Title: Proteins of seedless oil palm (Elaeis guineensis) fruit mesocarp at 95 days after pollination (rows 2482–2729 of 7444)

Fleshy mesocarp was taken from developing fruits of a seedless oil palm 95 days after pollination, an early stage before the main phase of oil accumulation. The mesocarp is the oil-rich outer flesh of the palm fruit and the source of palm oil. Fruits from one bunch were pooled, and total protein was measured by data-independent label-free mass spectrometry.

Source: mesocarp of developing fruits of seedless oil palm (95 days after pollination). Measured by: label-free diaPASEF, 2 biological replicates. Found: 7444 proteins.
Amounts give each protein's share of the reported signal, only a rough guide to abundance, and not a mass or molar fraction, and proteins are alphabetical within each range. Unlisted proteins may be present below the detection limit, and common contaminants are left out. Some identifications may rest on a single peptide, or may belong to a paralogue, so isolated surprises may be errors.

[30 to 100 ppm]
ncbi_105032083 (XP_010904737.1 SUN domain-containing protein 1); ncbi_105032217 (XP_010904898.1 receptor-like protein kinase HSL1); ncbi_105032677 (XP_010905489.1 seed lectin beta chain); ncbi_105032792 (XP_010905659.1 probable methionine--tRNA ligase); ncbi_105032861 (XP_010905742.1 uncharacterized protein LOC105032861 isoform X1); ncbi_105032868 (XP_010905752.1 DNA-directed RNA polymerase III subunit 2 isoform X1); ncbi_105032878 (XP_010905762.1 agmatine deiminase); ncbi_105032929 (XP_010905827.1 plastid-lipid-associated protein 6, chloroplastic); ncbi_105032937 (XP_010905844.1 uncharacterized protein LOC105032937); ncbi_105032940 (XP_010905845.1 uncharacterized protein LOC105032940); ncbi_105033115 (XP_010906080.1 probable glucan 1,3-alpha-glucosidase); ncbi_105033127 (XP_010906097.1 pre-mRNA-processing protein 40C); ncbi_105033414 (XP_010906509.1 photosystem II 10 kDa polypeptide, chloroplastic); ncbi_105033417 (XP_010906512.1 clathrin interactor EPSIN 2); ncbi_105033505 (XP_010906640.1 TIP41-like protein isoform X1); ncbi_105033597 (XP_029117200.1 DCN1-like protein 2 isoform X1).
ncbi_105033709 (XP_010906913.1 zinc finger BED domain-containing protein RICESLEEPER 2); ncbi_105033757 (XP_010906969.1 uncharacterized protein LOC105033757); ncbi_105033832 (XP_010907071.1 UDP-glucuronic acid decarboxylase 6); ncbi_105033976 (XP_010907278.2 26.5 kDa heat shock protein, mitochondrial); ncbi_105033983 (XP_010907288.1 putative L-ascorbate peroxidase 6 isoform X1); ncbi_105034218 (XP_010907570.1 lysine--tRNA ligase isoform X1); ncbi_105034484 (XP_010907973.1 LOW QUALITY PROTEIN: uncharacterized protein At4g14100-like); ncbi_105034678; ncbi_105034880 (XP_010908502.1 uncharacterized protein LOC105034880); ncbi_105034948 (XP_029117612.1 acidic leucine-rich nuclear phosphoprotein 32-related protein 1-like); ncbi_105034952 (XP_010908611.1 endoplasmic reticulum-Golgi intermediate compartment protein 3); ncbi_105035233 (XP_010909011.1 chloride conductance regulatory protein ICln isoform X1); ncbi_105035238 (XP_010909022.1 ferredoxin, root R-B1); ncbi_105035295 (XP_010909122.1 starch synthase 3, chloroplastic/amyloplastic); ncbi_105035316 (XP_010909150.1 50S ribosomal protein L4, chloroplastic); ncbi_105035347 (XP_010909197.1 actin).
ncbi_105035419 (XP_010909268.1 sm-like protein LSM2 isoform X1); ncbi_105035647 (XP_010909571.1 probable peroxygenase 5); ncbi_105035651 (XP_010909578.1 amidophosphoribosyltransferase, chloroplastic); ncbi_105035764 (XP_010909760.1 probable pyridoxal 5'-phosphate synthase subunit PDX1.1); ncbi_105035825 (XP_010909820.1 monosaccharide-sensing protein 2 isoform X1); ncbi_105036058 (XP_010910100.1 uncharacterized protein At3g52155, chloroplastic isoform X1); ncbi_105036108 (XP_010910150.1 translocase of chloroplast 159, chloroplastic); ncbi_105036238 (XP_029117993.1 outer envelope protein 61 isoform X1); ncbi_105036320 (XP_010910392.1 subtilisin-like protease SBT3.17); ncbi_105036695 (XP_010910742.2 serine carboxypeptidase II-3, partial); ncbi_105037126 (XP_010911155.1 IAA-amino acid hydrolase ILR1-like 1 isoform X1); ncbi_105037245 (XP_010911236.2 probable glutathione S-transferase DHAR1, cytosolic); ncbi_105037936 (XP_010911872.1 serine/threonine-protein kinase SAPK7); ncbi_105037947 (XP_029117639.1 uncharacterized protein At5g49945); ncbi_105038015 (XP_010911987.1 RWD domain-containing protein 1 isoform X1); ncbi_105038129 (XP_010912131.1 PTI1-like tyrosine-protein kinase 1).
ncbi_105038338 (XP_010912411.1 ubiquitin carboxyl-terminal hydrolase MINDY-3); ncbi_105038504 (XP_010912629.1 alcohol dehydrogenase 3-like); ncbi_105038680 (XP_010912859.1 glucose-6-phosphate 1-dehydrogenase, cytoplasmic isoform isoform X1); ncbi_105039055 (XP_010913335.1 synaptotagmin-5); ncbi_105039073 (XP_010913364.1 threonine--tRNA ligase, mitochondrial 1); ncbi_105039169 (XP_010913510.1 LOW QUALITY PROTEIN: nucleobase-ascorbate transporter 6); ncbi_105039221 (XP_010913603.1 long chain acyl-CoA synthetase 4 isoform X1); ncbi_105039422 (XP_010913855.1 DExH-box ATP-dependent RNA helicase DExH12); ncbi_105039639 (XP_010914155.1 ribulose bisphosphate carboxylase small chain clone 512); ncbi_105039715 (XP_010914283.1 uncharacterized protein LOC105039715 isoform X1); ncbi_105039975 (XP_010914626.1 importin subunit alpha-4 isoform X1); ncbi_105040012 (XP_010914683.1 uncharacterized protein LOC105040012); ncbi_105040073 (XP_010914749.1 clathrin interactor EPSIN 1); ncbi_105040103 (XP_010914787.1 ATP-dependent 6-phosphofructokinase 3); ncbi_105040210 (XP_010914940.1 serine-threonine kinase receptor-associated protein); ncbi_105040291 (XP_010915060.1 two-on-two hemoglobin-3 isoform X1).
ncbi_105040321 (XP_010915111.1 phosducin-like protein 3); ncbi_105040445 (XP_010915272.1 calumenin isoform X1); ncbi_105040556 (XP_029119053.1 LOW QUALITY PROTEIN: proton pump-interactor 1); ncbi_105040827 (XP_010915830.2 hydroxyphenylpyruvate reductase); ncbi_105040873 (XP_010915915.1 ABC transporter E family member 2); ncbi_105040943 (XP_010916006.1 D-amino-acid transaminase, chloroplastic isoform X1); ncbi_105041101 (XP_010916204.1 uncharacterized protein LOC105041101); ncbi_105041225 (XP_010916396.1 universal stress protein A-like protein isoform X1); ncbi_105041618 (XP_010916880.1 copper-transporting ATPase PAA1, chloroplastic); ncbi_105041649 (XP_019704640.1 uncharacterized protein LOC105041649); ncbi_105041675 (XP_010916969.1 reticulon-like protein B3); ncbi_105041754 (XP_029119383.1 KH domain-containing protein At4g18375); ncbi_105042017 (XP_010917421.1 17.4 kDa class III heat shock protein); ncbi_105042124 (XP_019704420.1 ubiquitin-like modifier-activating enzyme 5 isoform X1); ncbi_105042282 (XP_010917720.1 YTH domain-containing protein ECT4 isoform X1); ncbi_105042315 (XP_010917773.1 cytochrome c oxidase assembly protein COX19).
ncbi_105042443 (XP_010917969.1 30S ribosomal protein S20, chloroplastic); ncbi_105042719 (XP_019705769.1 LOW QUALITY PROTEIN: uncharacterized protein LOC105042719); ncbi_105042746 (XP_010918353.1 glyceraldehyde-3-phosphate dehydrogenase B, chloroplastic); ncbi_105042793 (XP_010918418.1 serine/threonine protein phosphatase 2A 55 kDa regulatory subunit B beta isoform isoform X1); ncbi_105042804 (XP_010918429.1 clathrin light chain 2); ncbi_105042823 (XP_010918463.1 LOW QUALITY PROTEIN: vacuolar-sorting protein BRO1); ncbi_105042824 (XP_010918464.1 ferredoxin-thioredoxin reductase, variable chain); ncbi_105042948 (XP_010918626.1 mitochondrial outer membrane protein porin 6 isoform X1); ncbi_105042956 (XP_010918635.1 pre-mRNA-processing protein 40A isoform X1); ncbi_105043151 (XP_010918885.2 60S ribosomal protein L18a); ncbi_105043308 (XP_010919111.1 28 kDa heat- and acid-stable phosphoprotein isoform X1); ncbi_105043398 (XP_010919230.1 E3 SUMO-protein ligase MMS21); ncbi_105043512 (XP_010919384.1 protein FMP32, mitochondrial); ncbi_105043639 (XP_010919566.1 uncharacterized protein LOC105043639); ncbi_105043786 (XP_010919784.1 (S)-ureidoglycine aminohydrolase isoform X1); ncbi_105043829 (XP_010919847.1 eukaryotic translation initiation factor 3 subunit B).
ncbi_105043906 (XP_029120028.1 uncharacterized protein LOC105043906); ncbi_105043922 (XP_010919952.2 subtilisin-like protease SBT1.2); ncbi_105044000 (XP_010920066.1 late embryogenesis abundant protein At5g17165); ncbi_105044047 (XP_010920129.1 probable L-ascorbate peroxidase 4, peroxisomal isoform X1); ncbi_105044216 (XP_010920344.1 LOW QUALITY PROTEIN: non-lysosomal glucosylceramidase-like); ncbi_105044407 (XP_010920588.1 protein TRIGALACTOSYLDIACYLGLYCEROL 2, chloroplastic); ncbi_105044446 (XP_010920655.1 malonate--CoA ligase isoform X1); ncbi_105044745 (XP_010921043.1 macrophage migration inhibitory factor homolog); ncbi_105044920 (XP_010921356.1 uncharacterized protein LOC105044920 isoform X1); ncbi_105045288; ncbi_105045349 (XP_010921895.1 glucan endo-1,3-beta-glucosidase); ncbi_105045788 (XP_010922492.1 enoyl-[acyl-carrier-protein] reductase, mitochondrial); ncbi_105045942 (XP_010922691.1 peroxidase 4); ncbi_105045968 (XP_010922730.1 pentatricopeptide repeat-containing protein At5g15300); ncbi_105046698 (XP_019706932.1 suppressor protein SRP40 isoform X1); ncbi_105046736 (XP_010923727.1 uncharacterized protein LOC105046736 isoform X1).
ncbi_105046836 (XP_010923876.1 uncharacterized protein LOC105046836 isoform X1); ncbi_105046991 (XP_010924055.1 adrenodoxin-like protein 2, mitochondrial isoform X1); ncbi_105047005 (XP_010924069.1 uncharacterized protein LOC105047005); ncbi_105047025 (XP_010924103.1 peroxidase 72); ncbi_105047206 (XP_010924327.1 ATP-dependent Clp protease proteolytic subunit-related protein 4, chloroplastic isoform X1); ncbi_105047287 (XP_010924450.1 glucan endo-1,3-beta-glucosidase 13); ncbi_105047316 (XP_010924496.1 NADH dehydrogenase [ubiquinone] iron-sulfur protein 7, mitochondrial); ncbi_105047601 (XP_010924894.1 importin subunit beta-1); ncbi_105047694 (XP_010925041.1 LOW QUALITY PROTEIN: eukaryotic translation initiation factor 5B-like); ncbi_105047736 (XP_029121163.1 leucine-rich repeat extensin-like protein 4); ncbi_105047763 (XP_010925131.1 probable N-acetyltransferase san); ncbi_105047901 (XP_019707073.1 LOW QUALITY PROTEIN: FRIGIDA-like protein 4a); ncbi_105047980 (XP_010925447.2 pathogen-associated molecular patterns-induced protein A70); ncbi_105048000 (XP_010925478.1 glycylpeptide N-tetradecanoyltransferase 1); ncbi_105048050 (XP_010925542.2 protease Do-like 1, chloroplastic); ncbi_105048055 (XP_010925544.1 40S ribosomal protein S24-1).
ncbi_105048090 (XP_029121305.1 citrate synthase, glyoxysomal isoform X1); ncbi_105048115 (XP_010925620.1 mitochondrial dicarboxylate/tricarboxylate transporter DTC); ncbi_105048262 (XP_010925826.1 uncharacterized protein LOC105048262); ncbi_105048297 (XP_010925867.1 eukaryotic translation initiation factor 3 subunit L isoform X1); ncbi_105048529 (XP_019703269.1 50S ribosomal protein L31, chloroplastic); ncbi_105048600 (XP_010926248.1 apoptotic chromatin condensation inducer in the nucleus isoform X1); ncbi_105048617 (XP_010926275.1 eukaryotic translation initiation factor 3 subunit I); ncbi_105048638 (XP_010926325.1 ras-related protein Rab11D isoform X1); ncbi_105048751 (XP_010926491.1 protein SUPPRESSOR OF K(+) TRANSPORT GROWTH DEFECT 1); ncbi_105048820 (XP_010926579.1 29 kDa ribonucleoprotein A, chloroplastic); ncbi_105048851 (XP_019707289.1 transcription factor IBH1); ncbi_105048876 (XP_029121508.1 ras-related protein RABA5e isoform X1); ncbi_105048931 (XP_010926734.1 LOW QUALITY PROTEIN: stearoyl-[acyl-carrier-protein] 9-desaturase, chloroplastic); ncbi_105048938 (XP_010926744.1 uncharacterized protein LOC105048938); ncbi_105048980 (XP_010926805.1 la protein 1); ncbi_105049427 (XP_010927364.1 proteasome subunit alpha type-4).
ncbi_105049466 (XP_019707608.1 LOW QUALITY PROTEIN: 25.3 kDa vesicle transport protein-like); ncbi_105049738 (XP_010927782.1 tyrosine--tRNA ligase, chloroplastic/mitochondrial); ncbi_105049775 (XP_010927821.1 60S ribosomal protein L3 isoform X1); ncbi_105049778 (XP_010927827.1 LOW QUALITY PROTEIN: adenylate kinase, chloroplastic); ncbi_105049859 (XP_010927934.1 uncharacterized protein LOC105049859 isoform X1); ncbi_105050003 (XP_010928142.1 putative BPI/LBP family protein At1g04970); ncbi_105050005 (XP_029121935.1 uncharacterized protein LOC105050005 isoform X1); ncbi_105050230 (XP_010928468.1 glucosamine 6-phosphate N-acetyltransferase); ncbi_105050376 (XP_010928662.1 probable small nuclear ribonucleoprotein F isoform X1); ncbi_105050449 (XP_010928773.1 26S proteasome non-ATPase regulatory subunit 1 homolog A); ncbi_105050641 (XP_010929035.1 GBF-interacting protein 1-like isoform X1); ncbi_105050807 (XP_010929274.1 COP9 signalosome complex subunit 5a); ncbi_105050839 (XP_010929321.1 coatomer subunit beta-1); ncbi_105050891 (NP_001290488.1 biotin carboxylase 2, chloroplastic); ncbi_105051296 (XP_010929954.1 peptide methionine sulfoxide reductase); ncbi_105051386 (XP_010930109.1 lipoxygenase 6, chloroplastic isoform X1).
ncbi_105051391 (XP_010930126.1 probable aspartyl aminopeptidase); ncbi_105051481 (XP_010930258.1 dehydrogenase/reductase SDR family member 7 isoform X1); ncbi_105051518 (XP_010930308.1 la-related protein 6B); ncbi_105051729 (XP_010930616.1 NAD(P)H-quinone oxidoreductase subunit T, chloroplastic); ncbi_105051871 (XP_029122459.1 calcium-dependent protein kinase 24 isoform X1); ncbi_105052319 (XP_010931397.1 uncharacterized protein LOC105052319); ncbi_105052346 (XP_010931424.1 vacuolar protein sorting-associated protein 32 homolog 2 isoform X1); ncbi_105052522 (XP_010931656.1 NADH dehydrogenase [ubiquinone] iron-sulfur protein 5-B isoform X1); ncbi_105052556 (XP_010931697.1 importin subunit alpha-1b); ncbi_105052581 (XP_010931736.1 dnaJ protein ERDJ3B); ncbi_105052621 (XP_010931787.1 ubiquitin thioesterase OTU1); ncbi_105052629 (XP_010931804.1 eukaryotic translation initiation factor 3 subunit A); ncbi_105052636 (XP_010931811.1 tryptophan synthase beta chain 1); ncbi_105052713 (XP_010931935.1 asparagine--tRNA ligase, cytoplasmic 3 isoform X1); ncbi_105053092 (XP_010932416.1 probable signal peptidase complex subunit 2); ncbi_105053143 (XP_010932494.1 DNA-directed RNA polymerases II, IV and V subunit 11 isoform X1).
ncbi_105053557 (XP_010933068.1 protein TIC 20-II, chloroplastic); ncbi_105053612 (XP_010933163.1 uncharacterized protein LOC105053612); ncbi_105053720 (XP_019709344.1 H/ACA ribonucleoprotein complex subunit 4, partial); ncbi_105053914 (XP_019709050.1 polyadenylate-binding protein 2 isoform X1); ncbi_105054005 (XP_010933673.1 peroxisome biogenesis protein 19-2); ncbi_105054024 (XP_010933699.1 adenine phosphoribosyltransferase 3); ncbi_105054181 (XP_010933932.1 4-hydroxy-tetrahydrodipicolinate synthase, chloroplastic isoform X1); ncbi_105054220 (XP_010934030.1 V-type proton ATPase subunit d2); ncbi_105054396 (XP_019709151.1 LOW QUALITY PROTEIN: probable amidase At4g34880); ncbi_105054569 (XP_010934405.1 histone deacetylase complex subunit SAP18); ncbi_105054575 (XP_010934416.1 putative UDP-rhamnose:rhamnosyltransferase 1); ncbi_105054898 (XP_010934830.1 luminal-binding protein 4); ncbi_105054916 (XP_010934863.1 luminal-binding protein 5-like); ncbi_105054967 (XP_010934936.1 mitogen-activated protein kinase 2 isoform X1); ncbi_105054975 (XP_029123393.1 uncharacterized protein LOC105054975 isoform X1); ncbi_105054984 (XP_010934964.1 vesicle-associated protein 1-1).
ncbi_105055064 (XP_010935072.1 PI-PLC X-box domain-containing protein DDB_G0293730); ncbi_105055077 (XP_010935087.1 26S proteasome non-ATPase regulatory subunit 4 homolog isoform X1); ncbi_105055359 (XP_010935424.1 protein DJ-1 homolog D); ncbi_105055465 (XP_010935583.1 coiled-coil domain-containing protein 12); ncbi_105055550 (XP_029123554.1 3-ketoacyl-CoA thiolase 2, peroxisomal isoform X1); ncbi_105055774 (XP_019709712.1 ribokinase isoform X1); ncbi_105056402 (XP_010936895.1 THO complex subunit 2); ncbi_105056627 (XP_010937193.1 40S ribosomal protein S2-3); ncbi_105056682 (XP_010937277.1 sucrose synthase 2); ncbi_105056794 (XP_010937408.1 protein EXORDIUM); ncbi_105057015 (XP_029123905.1 receptor-like protein kinase HERK 1 isoform X1); ncbi_105057039 (XP_019710404.1 transcription initiation factor IIA subunit 1); ncbi_105057065 (XP_029123944.1 LOW QUALITY PROTEIN: pre-mRNA-splicing factor SYF1); ncbi_105057280 (XP_010938149.1 pyruvate kinase, cytosolic isozyme); ncbi_105057332 (XP_010938229.1 LOW QUALITY PROTEIN: protein SUPPRESSOR OF QUENCHING 1, chloroplastic); ncbi_105057458 (XP_010938374.1 60S ribosomal protein L18-2).
ncbi_105057488 (XP_010938414.1 ATP-dependent Clp protease proteolytic subunit-related protein 3, chloroplastic); ncbi_105057708 (XP_010938704.1 60S ribosomal protein L10a); ncbi_105058092 (XP_010939185.1 putative G3BP-like protein); ncbi_105058225 (XP_010939394.1 uncharacterized protein LOC105058225); ncbi_105058318 (XP_010939496.1 uncharacterized protein LOC105058318); ncbi_105058367 (XP_010939573.1 IST1 homolog); ncbi_105058582 (XP_010939848.1 alanine aminotransferase 2 isoform X1); ncbi_105058611 (XP_010939890.1 translation initiation factor eIF-2B subunit beta isoform X1); ncbi_105058615 (XP_010939896.1 adipocyte plasma membrane-associated protein); ncbi_105058632 (XP_010939917.1 stress enhanced protein 1, chloroplastic); ncbi_105058937 (XP_010940324.1 delta(24)-sterol reductase); ncbi_105058973 (XP_010940370.1 cytochrome c1-2, heme protein, mitochondrial); ncbi_105059180 (XP_010940714.1 putative G3BP-like protein); ncbi_105059313 (XP_019711054.1 bifunctional UDP-glucose 4-epimerase and UDP-xylose 4-epimerase 1 isoform X1); ncbi_105059330 (XP_010940891.1 serine/arginine-rich splicing factor RS41 isoform X1); ncbi_105059366 (XP_010940942.1 phenylalanine--tRNA ligase alpha subunit, cytoplasmic).
ncbi_105059470 (XP_010941070.1 uncharacterized protein LOC105059470); ncbi_105059489 (XP_010941094.1 proteasome subunit beta type-4 isoform X1); ncbi_105059755 (XP_010941484.1 membrane magnesium transporter); ncbi_105059776 (XP_010941509.1 tetratricopeptide repeat protein 1); ncbi_105059908 (XP_010941718.1 fructose-1,6-bisphosphatase 1, chloroplastic); ncbi_105059936 (XP_010941762.1 sucrose-phosphatase 2); ncbi_105060011 (XP_010941862.1 protein DMR6-LIKE OXYGENASE 2); ncbi_105060036 (XP_010941917.1 plastid division protein PDV2); ncbi_105060522 (XP_010942577.1 heterogeneous nuclear ribonucleoprotein 1); ncbi_105060648 (XP_010942740.1 26S proteasome non-ATPase regulatory subunit 13 homolog B); ncbi_105060759 (XP_010942899.1 uncharacterized protein LOC105060759); ncbi_105060985 (XP_010943195.1 DNA-directed RNA polymerases II, IV and V subunit 3 isoform X1); ncbi_105061084 (XP_010943339.1 UDP-glycosyltransferase 89B2); ncbi_105061100 (XP_029116543.1 uncharacterized protein LOC105061100 isoform X2); ncbi_105061208 (XP_010943499.1 protein CROWDED NUCLEI 4 isoform X1); ncbi_105061237 (XP_010943527.1 uncharacterized protein LOC105061237).
ncbi_105061264 (XP_010943568.1 outer envelope pore protein 16-3, chloroplastic/mitochondrial); ncbi_105061265 (XP_010943570.1 TBCC domain-containing protein 1); ncbi_105061381 (XP_010943706.1 golgin candidate 6); ncbi_105061387 (XP_010943713.1 histidine-containing phosphotransfer protein 2); ncbi_105061458 (XP_010943810.1 peptidyl-prolyl cis-trans isomerase CYP18-2); ncbi_105061465 (XP_010943821.1 uncharacterized protein LOC105061465); ncbi_105061552 (XP_010943942.1 LOW QUALITY PROTEIN: 4-coumarate--CoA ligase-like 4); ncbi_12079475 (YP_006073117.1 cytochrome f).